Title: Vacuolar fusion protein MON1 homolog B (Mon1b) in Mus musculus [Q8BMQ8]

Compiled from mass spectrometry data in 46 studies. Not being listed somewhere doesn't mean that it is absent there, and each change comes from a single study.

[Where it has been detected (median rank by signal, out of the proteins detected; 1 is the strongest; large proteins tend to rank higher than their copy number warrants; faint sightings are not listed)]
spinal cord macrophages — rank 3200 of 8400 (1 study)
colon — rank 3200 of 7500 (1 study)
γδT17 cells — rank 2900 of 6100 (1 study)
microglia — rank 3300 of 7400 (1 study)
retina — rank 3300 of 7300 (1 study)
striatum — rank 3800 of 8800 (1 study)
activated B cells — rank 4100 of 7800 (2 studies, 3800 to 4300)
naive CD4+ T cells — rank 3100 of 4500 (1 study)
primary neurons — rank 4500 of 9200 (1 study)
hippocampus — rank 4400 of 8400 (1 study)
midbrain — rank 3500 of 5100 (1 study)
distal colon — rank 3900 of 6000 (1 study)
cortical neurons — rank 4500 of 7700 (2 studies, 4300 to 4700)
ileum — rank 4000 of 6100 (1 study)
thalamus — rank 4900 of 8800 (1 study)
kidney tubules — rank 4300 of 6600 (1 study)
cultured microglia — rank 4500 of 7000 (1 study)
bone marrow-derived macrophages — rank 4800 of 8000 (2 studies, 4100 to 5500)
embryonic fibroblasts — rank 4900 of 8300 (2 studies, 4700 to 5200)
lung — rank 4400 of 6300 (1 study)
brain — rank 4800 of 7600 (5 studies, 2800 to 6100)
peritoneal macrophages — rank 4600 of 6800 (1 study)
round spermatids — rank 4600 of 7000 (1 study)
splenic red pulp macrophages — rank 4400 of 6400 (1 study)
CD8+ T cells — rank 4800 of 7400 (2 studies, 4200 to 5300)
IMG microglial cells — rank 4900 of 7700 (2 studies, 4800 to 5000)
cerebral cortex — rank 4900 of 7200 (3 studies, 4500 to 5000)
MIN6 cells — rank 5300 of 8300 (1 study)
kidney — rank 6000 of 11000 (1 study)
visceral adipose tissue — rank 5500 of 8700 (1 study)
subcutaneous adipose tissue — rank 5500 of 8700 (1 study)
liver — rank 6100 of 11000 (1 study)
BV-2 cells — rank 5400 of 8100 (1 study)
pancreatic islets — rank 5600 of 8500 (2 studies, 5400 to 5900)
brown adipose tissue — rank 5500 of 7900 (1 study)
glomeruli — rank 6300 of 9700 (1 study)

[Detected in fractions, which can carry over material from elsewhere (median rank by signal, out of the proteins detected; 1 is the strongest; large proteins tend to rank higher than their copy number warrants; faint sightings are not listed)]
RAW264.7 cells, phagosomes — rank 650 of 2800 (1 study)
brain and spinal cord, myelin — rank 1000 of 4400 (1 study)

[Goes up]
CpG vs mock, in MutuDC dendritic cell line from mouse: 6.5x (n=3)
zygotene vs leptotene spermatocytes, in sorted male germ cells from mouse testis: 2x (n=3)
early diplotene vs late pachytene spermatocytes, in sorted male germ cells from mouse testis: 1.5x (n=3)

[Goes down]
anti-IgM (40 h) vs naive, in B cells purified from lymph nodes of adult C57BL/6 mice: 2.1x (n=3)
IL-4 and IL-33 vs untreated, in cultured primary mouse mast cells: 1.7x (n=4)
fluvastatin pre-treatment vs none, both LPS + IL-4 in cholesterol-free medium, in splenic B cells from adult C57BL/6J mice: 1.6x (n=4)

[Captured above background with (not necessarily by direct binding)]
LysoTag lysosome IP vs mock IP, wild-type VPS35, in anti-HA pull-downs from immortalized mouse embryonic fibroblasts: 16x (n=6)
LysoTag lysosome IP vs mock IP, VPS35 D620N, in anti-HA pull-downs from immortalized mouse embryonic fibroblasts: 17x (n=6)
LysoTag lysosome IP vs mock IP, in anti-HA pull-downs from homozygous VPS35 D620N knock-in mouse embryonic fibroblasts: 7.7x (n=6)
TMEM192-3xHA anti-HA LysoIP vs untagged background, cells expressing human APOE4, in anti-HA lysosome immunoprecipitates from mouse Neuro-2a neuroblastoma cells: 6.6x (n=3)

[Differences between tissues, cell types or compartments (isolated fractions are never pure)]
kidney vs brain, in Mus musculus: 1.5x lower (n=2)
liver vs brain, in Mus musculus: 1.6x lower (n=2)